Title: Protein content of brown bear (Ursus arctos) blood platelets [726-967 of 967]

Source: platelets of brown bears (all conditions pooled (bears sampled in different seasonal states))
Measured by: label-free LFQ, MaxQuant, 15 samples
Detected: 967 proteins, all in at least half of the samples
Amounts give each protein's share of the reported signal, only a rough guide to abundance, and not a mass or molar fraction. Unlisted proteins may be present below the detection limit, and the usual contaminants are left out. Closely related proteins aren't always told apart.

1-phosphatidylinositol 4,5-bisphosphate phosphodiesterase (PLCB): 20 ppm, detected in 12 of 15
Methionine aminopeptidase 2 (METAP): 20 ppm, detected in 11 of 15
Importin subunit alpha (KPNA): 20 ppm, detected in 13 of 15
exportin-1 (XPO): 20 ppm, detected in 13 of 15
Alkylglycerone-phosphate synthase (AGP): 20 ppm, detected in 12 of 15
Dihydrolipoyl dehydrogenase (DL): 20 ppm, detected in 11 of 15
SH3 domain-binding glutamic acid-rich-like protein (A0A3Q7VP13): 20 ppm, detected in 9 of 15
phosphoribosyl pyrophosphate synthase-associated protein 1 isoform X1 (PRPSAP): 20 ppm, detected in 14 of 15
heat shock-related 70 kDa protein 2 (LOC11324631): 20 ppm
Protoporphyrinogen oxidase (PPO): 19 ppm, detected in 12 of 15
mannose-1-phosphate guanyltransferase beta (GMPP): 19 ppm, detected in 14 of 15
LHFPL tetraspan subfamily member 2 protein (LHFPL): 19 ppm, detected in 9 of 15
ATP-dependent (S)-NAD(P)H-hydrate dehydratase (NAX): 19 ppm, detected in 11 of 15
HLA class I histocompatibility antigen, A-11 alpha chain-like isoform X5 (K0IKX2): 19 ppm, detected in 9 of 15
platelet-derived growth factor D isoform X1 (PDGF): 19 ppm, detected in 12 of 15
enoyl-CoA delta isomerase 2, mitochondrial isoform X2 (ECI): 19 ppm, detected in 11 of 15
ankyrin repeat domain-containing protein 13A (A0A3Q7X0Z7): 19 ppm, detected in 11 of 15
Proteasome subunit beta (PSMB): 19 ppm, detected in 10 of 15
glycogen debranching enzyme (AG): 19 ppm, detected in 12 of 15
Apoptotic protease-activating factor 1 (APAF): 18 ppm, detected in 13 of 15
early endosome antigen 1 (EEA): 18 ppm, detected in 13 of 15
UDP-glucose:glycoprotein glucosyltransferase 1 isoform X3 (UGGT): 18 ppm, detected in 9 of 15
thrombopoietin receptor (MP): 18 ppm, detected in 8 of 15
Vacuolar protein sorting-associated protein 29 (VPS2): 18 ppm, detected in 8 of 15
galactokinase (GALK): 18 ppm, detected in 14 of 15
torsin-4A-like (LOC11324846): 18 ppm, detected in 13 of 15
tubulin--tyrosine ligase-like protein 12 isoform X1 (TTLL1): 18 ppm, detected in 9 of 15
Peptidylprolyl isomerase (FKBP): 18 ppm, detected in 9 of 15
Autophagy-related protein 3 (ATG): 17 ppm, detected in 12 of 15
protein BRICK1 (BRK): 17 ppm, detected in 9 of 15
Glycylpeptide N-tetradecanoyltransferase (NMT): 17 ppm, detected in 12 of 15
BH3-interacting domain death agonist (BI): 17 ppm, detected in 9 of 15
ATP-dependent RNA helicase DDX1 (DDX): 17 ppm, detected in 13 of 15
S-adenosylmethionine synthase (MAT2): 17 ppm, detected in 14 of 15
pigment epithelium-derived factor (SERPINF): 17 ppm, detected in 13 of 15
low molecular weight phosphotyrosine protein phosphatase isoform X3 (ACP): 17 ppm, detected in 10 of 15
uncharacterized protein KIAA1211 homolog isoform X3 (A0A3Q7WSM9): 17 ppm, detected in 12 of 15
engulfment and cell motility protein 2 isoform X1 (ELMO): 17 ppm, detected in 10 of 15
leucine-rich repeat-containing protein 47 (LRRC4): 17 ppm, detected in 14 of 15
E3 ubiquitin-protein ligase CHIP (STUB): 16 ppm, detected in 11 of 15
phosphatidylinositol 3-kinase regulatory subunit alpha isoform X1 (PIK3R): 16 ppm, detected in 11 of 15
lysocardiolipin acyltransferase 1 isoform X1 (LCLAT): 16 ppm, detected in 10 of 15
helicase SKI2W (SKIV2): 16 ppm, detected in 10 of 15
Delta-aminolevulinic acid dehydratase (ALA): 16 ppm, detected in 13 of 15
delta(3,5)-Delta(2,4)-dienoyl-CoA isomerase, mitochondrial (ECH): 16 ppm, detected in 8 of 15
E3 UFM1-protein ligase 1 (UFL): 16 ppm, detected in 10 of 15
MICAL-like protein 2 isoform X2 (MICALL): 16 ppm, detected in 12 of 15
glutathione S-transferase theta-2B-like (LOC11324707): 16 ppm, detected in 8 of 15
Epoxide hydrolase (EPHX): 16 ppm, detected in 9 of 15
Nicotinamide-nucleotide adenylyltransferase (NMNAT): 16 ppm, detected in 10 of 15
Serine/threonine-protein phosphatase 2A activator (PTP): 16 ppm, detected in 10 of 15
probable E3 ubiquitin-protein ligase HERC4 isoform X4 (HERC): 15 ppm, detected in 11 of 15
acyl-protein thioesterase 2 isoform X2 (LYPLA): 15 ppm, detected in 11 of 15
beta-2-glycoprotein 1 (A0A3Q7WT19): 15 ppm, detected in 9 of 15
neurabin-2 (PPP1R9): 15 ppm, detected in 13 of 15
adapter molecule crk isoform X1 (A0A3Q7WKV1): 15 ppm, detected in 10 of 15
protein kinase C and casein kinase substrate in neurons protein 2 (PACSIN): 15 ppm, detected in 10 of 15
plexin-A4 (PLXNA): 15 ppm, detected in 11 of 15
vacuolar protein sorting-associated protein 13A isoform X3 (A0A3Q7WNW1): 15 ppm, detected in 11 of 15
WD repeat-containing protein 44 (A0A3Q7TFK3): 15 ppm, detected in 13 of 15
COP9 signalosome complex subunit 2 isoform X2 (COPS): 15 ppm, detected in 11 of 15
disintegrin and metalloproteinase domain-containing protein 10 isoform X2 (ADAM1): 15 ppm, detected in 9 of 15
ralBP1-associated Eps domain-containing protein 1 isoform X5 (REPS): 14 ppm, detected in 11 of 15
dnaJ homolog subfamily A member 4 (DNAJA): 14 ppm, detected in 9 of 15
cytochrome c1, heme protein, mitochondrial (LOC11324761): 14 ppm, detected in 11 of 15
NADH dehydrogenase [ubiquinone] 1 subunit C2 (NDUFC): 14 ppm, detected in 10 of 15
Tetraspanin (LOC11324937): 14 ppm, detected in 11 of 15
coiled-coil domain-containing protein 22 isoform X2 (A0A3Q7X4J3): 14 ppm, detected in 11 of 15
Methylthioribose-1-phosphate isomerase (MRI): 14 ppm, detected in 11 of 15
emerin isoform X2 (EM): 14 ppm, detected in 12 of 15
OCIA domain-containing protein 1 isoform X5 (A0A3Q7VU39): 14 ppm, detected in 11 of 15
triokinase/FMN cyclase (TKF): 14 ppm, detected in 11 of 15
Calcium uniporter protein (MC): 14 ppm, detected in 10 of 15
alanyl-tRNA editing protein Aarsd1 (AARSD): 14 ppm, detected in 14 of 15
AP-3 complex subunit beta (AP3B): 14 ppm, detected in 10 of 15
1,4-alpha-glucan-branching enzyme (GBE): 14 ppm, detected in 10 of 15
C-Maf-inducing protein (A0A3Q7WKS6): 14 ppm, detected in 10 of 15
SEC23-interacting protein isoform X2 (SEC23I): 14 ppm, detected in 10 of 15
ELKS/Rab6-interacting/CAST family member 1 isoform X3 (A0A3Q7W0I3): 13 ppm, detected in 11 of 15
Peptidyl-prolyl cis-trans isomerase (PIN): 13 ppm, detected in 9 of 15
tubulin-specific chaperone D isoform X2 (TBC): 13 ppm, detected in 11 of 15
cytochrome P450 20A1 (LOC11325056): 13 ppm, detected in 10 of 15
cytoskeleton-associated protein 4 (CKAP): 13 ppm, detected in 12 of 15
stomatin-like protein 2, mitochondrial (STOML): 13 ppm, detected in 9 of 15
eukaryotic peptide chain release factor GTP-binding subunit ERF3A (GSPT): 13 ppm, detected in 11 of 15
calcium-binding and coiled-coil domain-containing protein 1 isoform X1 (A0A3Q7X4I5): 13 ppm, detected in 12 of 15
Nicotinate phosphoribosyltransferase (NAPR): 13 ppm, detected in 8 of 15
translational activator of cytochrome c oxidase 1 (A0A3Q7XNL4): 13 ppm, detected in 10 of 15
secernin-2 (SCRN): 13 ppm, detected in 12 of 15
alpha-endosulfine (ENS): 13 ppm, detected in 9 of 15
tensin-1 isoform X5 (TNS): 13 ppm, detected in 12 of 15
Clusterin (CL): 13 ppm, detected in 9 of 15
Succinate--CoA ligase (SUCLA): 13 ppm, detected in 8 of 15
Sortilin (SORT): 12 ppm, detected in 12 of 15
V-type immunoglobulin domain-containing suppressor of T-cell activation (VSI): 12 ppm, detected in 8 of 15
thioredoxin domain-containing protein 17 (A0A3Q7Y5N8): 12 ppm, detected in 8 of 15
Ubiquitin thioesterase (OTUB): 12 ppm, detected in 10 of 15
synaptobrevin homolog YKT6 (YKT): 12 ppm, detected in 8 of 15
C-Jun-amino-terminal kinase-interacting protein 4 isoform X3 (SPAG): 12 ppm, detected in 12 of 15
ubiquilin-1 isoform X3 (A0A3Q7Y7Y2): 12 ppm, detected in 11 of 15
Elongation factor Ts, mitochondrial (TSF): 12 ppm, detected in 11 of 15
acyl-CoA dehydrogenase family member 11 (ACAD1): 12 ppm, detected in 11 of 15
Glutamate dehydrogenase (GLUD): 12 ppm, detected in 13 of 15
dihydropyrimidinase-related protein 2 (CRMP): 12 ppm, detected in 13 of 15
dnaJ homolog subfamily B member 11 isoform X2 (DNAJB1): 12 ppm, detected in 10 of 15
CD226 antigen (CD22): 12 ppm, detected in 10 of 15
U8 snoRNA-decapping enzyme (NUDT16L): 12 ppm, detected in 8 of 15
dihydrolipoyllysine-residue succinyltransferase component of 2-oxoglutarate dehydrogenase complex, mitochondrial (DLS): 11 ppm, detected in 9 of 15
S-methyl-5-thioadenosine phosphorylase (MTA): 11 ppm, detected in 12 of 15
programmed cell death 6-interacting protein isoform X2 (A0A3Q7WPQ2): 11 ppm, detected in 10 of 15
SLAIN motif-containing protein 2 isoform X2 (A0A3Q7VU23): 11 ppm, detected in 10 of 15
bcl-2-like protein 1 isoform X1 (BCL2L): 11 ppm, detected in 9 of 15
Glucose-6-phosphate 1-dehydrogenase (G6P): 11 ppm, detected in 9 of 15
vacuolar protein sorting-associated protein 26A isoform X1 (VPS26): 11 ppm, detected in 10 of 15
long-chain-fatty-acid--CoA ligase 5 (ACSL): 11 ppm, detected in 8 of 15
Signal transducer and activator of transcription (STAT): 11 ppm, detected in 10 of 15
exocyst complex component 4 isoform X1 (EXOC): 11 ppm, detected in 11 of 15
Claudin (CLDN): 11 ppm, detected in 11 of 15
putative peptidyl-tRNA hydrolase PTRHD1 (PTRHD): 11 ppm, detected in 9 of 15
E3 ubiquitin-protein ligase HECTD1 isoform X2 (HECTD): 11 ppm, detected in 11 of 15
phosphoribosylformylglycinamidine synthase isoform X1 (PFA): 10 ppm, detected in 11 of 15
Dynein light intermediate chain (DYNC1LI): 10 ppm, detected in 11 of 15
F-actin-monooxygenase MICAL1 isoform X3 (MICAL): 10 ppm, detected in 10 of 15
vitamin K-dependent protein S (PROS): 10 ppm, detected in 10 of 15
optineurin isoform X1 (OPT): 10 ppm, detected in 10 of 15
Succinate--CoA ligase (SUCLG): 10 ppm, detected in 12 of 15
mitochondrial import receptor subunit TOM70 (A0A3Q7VZD8): 10 ppm, detected in 8 of 15
sorting nexin-30 isoform X1 (SNX3): 10 ppm, detected in 9 of 15
Trafficking protein particle complex subunit (TRAPPC): 10 ppm, detected in 9 of 15
Tubulin gamma chain (LOC11326541): 9.8 ppm, detected in 11 of 15
transcriptional activator protein Pur-beta (PUR): 9.7 ppm, detected in 9 of 15
FAS-associated death domain protein (FAD): 9.7 ppm, detected in 11 of 15
Adenylosuccinate lyase (ADS): 9.7 ppm, detected in 10 of 15
heparin cofactor 2 isoform X2 (SERPIND): 9.6 ppm, detected in 11 of 15
protein FAM221A isoform X2 (A0A3Q7XL88): 9.5 ppm, detected in 12 of 15
thioredoxin reductase 1, cytoplasmic isoform X1 (TXNRD): 9.3 ppm, detected in 10 of 15
serine/threonine-protein kinase OSR1 isoform X1 (OXSR): 9.2 ppm, detected in 10 of 15
thiamin pyrophosphokinase 1 isoform X2 (TPK): 9.2 ppm, detected in 8 of 15
spermatogenesis-associated serine-rich protein 2 (A0A3Q7X572): 9 ppm, detected in 8 of 15
ras GTPase-activating protein-binding protein 1 (G3BP): 9 ppm, detected in 10 of 15
proline and serine-rich protein 2 (A0A3Q7USM8): 9 ppm, detected in 8 of 15
protein LZIC isoform X1 (LZI): 8.9 ppm, detected in 9 of 15
thimet oligopeptidase isoform X2 (THOP): 8.9 ppm, detected in 9 of 15
rab3 GTPase-activating protein non-catalytic subunit isoform X1 (RAB3GAP): 8.8 ppm, detected in 8 of 15
Hepatocyte growth factor-regulated tyrosine kinase substrate (HG): 8.7 ppm, detected in 8 of 15
transmembrane protein 40 (TMEM4): 8.7 ppm, detected in 9 of 15
nascent polypeptide-associated complex subunit alpha isoform X2 (LOC11325640): 8.6 ppm, detected in 11 of 15
nuclear protein localization protein 4 homolog (NPLOC): 8.6 ppm, detected in 11 of 15
FYVE, RhoGEF and PH domain-containing protein 3 (FGD): 8.6 ppm, detected in 11 of 15
calcium homeostasis modulator protein 6-like (LOC11324788): 8.5 ppm, detected in 8 of 15
E3 ubiquitin-protein ligase UBR4 isoform X5 (UBR): 8.3 ppm, detected in 11 of 15
trafficking protein particle complex subunit 8 (A0A3Q7VIH9): 8.2 ppm, detected in 11 of 15
Pyruvate dehydrogenase E1 component subunit beta (PDH): 8.2 ppm, detected in 9 of 15
proline-serine-threonine phosphatase-interacting protein 1 isoform X2 (A0A3Q7USI8): 8.1 ppm, detected in 8 of 15
phosphatidylinositol 5-phosphate 4-kinase type-2 alpha (PIP4K2): 8 ppm, detected in 9 of 15
ankyrin repeat and MYND domain-containing protein 2 (ANKMY): 8 ppm, detected in 8 of 15
exocyst complex component 3-like protein 4 (EXOC3L): 7.9 ppm, detected in 11 of 15
Tyrosine-protein kinase (JAK): 7.9 ppm, detected in 9 of 15
spectrin alpha chain, erythrocytic 1 (SPTA): 7.8 ppm, detected in 13 of 15
COMM domain-containing protein 3 (COMMD): 7.8 ppm, detected in 11 of 15
bcl-2-like protein 13 isoform X2 (BCL2L1): 7.7 ppm, detected in 9 of 15
Succinate dehydrogenase [ubiquinone] flavoprotein subunit, mitochondrial (SDH): 7.7 ppm, detected in 8 of 15
formin-binding protein 1-like isoform X2 (FNBP1): 7.7 ppm, detected in 9 of 15
protein FAM45A isoform X3 (A0A3Q7WHY7): 7.7 ppm, detected in 9 of 15
AP-3 complex subunit delta-1 (AP3D): 7.5 ppm, detected in 9 of 15
calcium/calmodulin-dependent protein kinase type II subunit gamma isoform X3 (CAMK2): 7.4 ppm, detected in 10 of 15
complement C4-A-like (LOC11324373): 7.4 ppm, detected in 8 of 15
Malignant T-cell-amplified sequence (LOC11324112): 7.4 ppm, detected in 8 of 15
ubiquitin carboxyl-terminal hydrolase MINDY-3 isoform X1 (MINDY): 7.4 ppm, detected in 11 of 15
CDK5 regulatory subunit-associated protein 3 isoform X1 (A0A3Q7WUV2): 7.4 ppm, detected in 10 of 15
coactosin-like protein (COTL): 7.3 ppm, detected in 8 of 15
eukaryotic translation elongation factor 1 epsilon-1 isoform X1 (EEF1E): 7.3 ppm, detected in 8 of 15
oxidation resistance protein 1 isoform X2 (A0A3Q7W9Y1): 7.1 ppm, detected in 10 of 15
Aminopeptidase (ERAP): 7.1 ppm, detected in 8 of 15
probable tRNA(His) guanylyltransferase isoform X2 (THG1): 7.1 ppm, detected in 9 of 15
phospholipase A-2-activating protein isoform X2 (PLA): 7.1 ppm, detected in 10 of 15
aflatoxin B1 aldehyde reductase member 4-like isoform X2 (A0A3Q7VCX0): 7 ppm, detected in 9 of 15
Beta-galactosidase (GLB): 6.9 ppm, detected in 8 of 15
actin-related protein 10 (A0A3Q7UZI5): 6.9 ppm, detected in 11 of 15
MARCKS-related protein (MARCKSL): 6.9 ppm, detected in 8 of 15
tubulin-specific chaperone E isoform X1 (A0A3Q7X006): 6.9 ppm, detected in 8 of 15
histone-arginine methyltransferase CARM1 isoform X2 (LOC11327023): 6.8 ppm, detected in 8 of 15
acetyl-CoA acetyltransferase, mitochondrial isoform X2 (ACAT): 6.8 ppm, detected in 8 of 15
Myelin-oligodendrocyte glycoprotein (MO): 6.8 ppm, detected in 8 of 15
rabankyrin-5 isoform X1 (ANKFY): 6.6 ppm, detected in 8 of 15
protein DDI1 homolog 2 isoform X4 (LOC11327047): 6.6 ppm, detected in 8 of 15
ADP-sugar pyrophosphatase (NUDT): 6.6 ppm, detected in 9 of 15
insulin-like growth factor 2 mRNA-binding protein 2 isoform X2 (IGF2BP): 6.5 ppm, detected in 9 of 15
golgin subfamily A member 3 isoform X2 (GOLGA): 6.4 ppm, detected in 9 of 15
small membrane A-kinase anchor protein (CUNH2orf8): 6.4 ppm, detected in 8 of 15
protein FAM107B isoform X2 (A0A3Q7TFY5): 6.2 ppm, detected in 9 of 15
Serine/threonine-protein phosphatase 2A 56 kDa regulatory subunit (PPP2R5): 6.2 ppm, detected in 8 of 15
Aldehyde dehydrogenase family 16 member A1 (ALDH16A): 6.1 ppm, detected in 8 of 15
glyoxylate reductase/hydroxypyruvate reductase (GRHP): 6.1 ppm, detected in 8 of 15
Cation-transporting ATPase (ATP13A): 6 ppm, detected in 8 of 15
junctional adhesion molecule C (JAM): 6 ppm, detected in 8 of 15
ephrin-B1 (EFNB): 6 ppm, detected in 9 of 15
cold-inducible RNA-binding protein isoform X3 (CIRB): 6 ppm, detected in 8 of 15
cyclin-G-associated kinase isoform X2 (GA): 6 ppm, detected in 8 of 15
ragulator complex protein LAMTOR1 (LAMTOR): 5.9 ppm, detected in 10 of 15
Golgi reassembly-stacking protein 2 (A0A3Q7UIV5): 5.8 ppm, detected in 9 of 15
Protein transport protein SEC23 (SEC23): 5.4 ppm, detected in 8 of 15
rab GTPase-binding effector protein 2 (RABEP): 5.4 ppm, detected in 11 of 15
AP complex subunit sigma (AP1S): 5.3 ppm, detected in 8 of 15
tectonin beta-propeller repeat-containing protein 2 (A0A3Q7X9J9): 5.3 ppm, detected in 11 of 15
isoleucine--tRNA ligase, mitochondrial (IARS): 5.3 ppm, detected in 9 of 15
starch-binding domain-containing protein 1 (STBD): 5.2 ppm, detected in 11 of 15
PX domain-containing protein kinase-like protein isoform X6 (PX): 5.1 ppm, detected in 8 of 15
ubiquitin conjugation factor E4 A (UBE4): 5 ppm, detected in 9 of 15
gephyrin (LOC11324829): 5 ppm, detected in 9 of 15
COP9 signalosome complex subunit 1 isoform X4 (GPS): 5 ppm, detected in 8 of 15
N-acetyl-D-glucosamine kinase isoform X3 (NAG): 4.9 ppm, detected in 11 of 15
Catechol O-methyltransferase (COM): 4.9 ppm, detected in 8 of 15
tetratricopeptide repeat protein 38 isoform X2 (A0A3Q7TGV0): 4.9 ppm, detected in 9 of 15
suppressor of IKBKE 1 (A0A3Q7UTA7): 4.8 ppm, detected in 8 of 15
sterile alpha motif domain-containing protein 9-like (A0A3Q7XFT3): 4.7 ppm, detected in 9 of 15
stromal membrane-associated protein 2 isoform X1 (SMAP): 4.7 ppm, detected in 9 of 15
insulin-degrading enzyme isoform X1 (ID): 4.6 ppm, detected in 8 of 15
mitochondrial carrier homolog 2 isoform X1 (MTCH): 4.6 ppm, detected in 8 of 15
c-Myc-binding protein (MYCB): 4.6 ppm, detected in 8 of 15
UPF0505 protein C16orf62 homolog isoform X2 (A0A3Q7XEN5): 4.5 ppm, detected in 8 of 15
mitochondrial carnitine/acylcarnitine carrier protein (SLC25A2): 4.5 ppm, detected in 8 of 15
vacuolar protein sorting-associated protein 37C (VPS37): 4.4 ppm, detected in 8 of 15
3-hydroxyisobutyrate dehydrogenase (HIBAD): 4.4 ppm, detected in 9 of 15
Secretory carrier-associated membrane protein (SCAMP): 4.4 ppm, detected in 8 of 15
geranylgeranyl transferase type-2 subunit alpha (RABGGT): 4.3 ppm, detected in 9 of 15
E3 ubiquitin-protein ligase HUWE1 isoform X4 (HUWE): 4.3 ppm, detected in 9 of 15
vacuolar protein sorting-associated protein 33A (VPS33): 4.2 ppm, detected in 8 of 15
casein kinase II subunit alpha isoform X3 (CSNK2A): 4.1 ppm, detected in 8 of 15
acyl-CoA dehydrogenase family member 9, mitochondrial (ACAD): 4 ppm, detected in 8 of 15
Inositol-1-monophosphatase (IMPA): 3.9 ppm, detected in 9 of 15
deubiquitinating protein VCIP135 (VCPIP): 3.6 ppm, detected in 10 of 15
N-myc-interactor isoform X3 (NM): 3.5 ppm, detected in 8 of 15
N(G),N(G)-dimethylarginine dimethylaminohydrolase 2 (DDAH): 3.4 ppm, detected in 8 of 15
alpha-mannosidase 2C1 (MAN2C): 3.2 ppm, detected in 8 of 15
NPC intracellular cholesterol transporter 1 (NPC): 3.2 ppm, detected in 8 of 15
Kinase (ITPK): 3.1 ppm, detected in 8 of 15
citramalyl-CoA lyase, mitochondrial isoform X2 (CLYB): 3 ppm, detected in 8 of 15
trafficking protein particle complex subunit 11 isoform X2 (A0A3Q7XNG8): 2.9 ppm, detected in 8 of 15
golgin subfamily A member 7 isoform X1 (A0A3Q7UXF5): 2.9 ppm, detected in 8 of 15
SLIT-ROBO Rho GTPase-activating protein 2 isoform X4 (SRGAP): 2.5 ppm, detected in 8 of 15
protein PRRC2C isoform X3 (A0A3Q7VVQ3): 2.4 ppm, detected in 8 of 15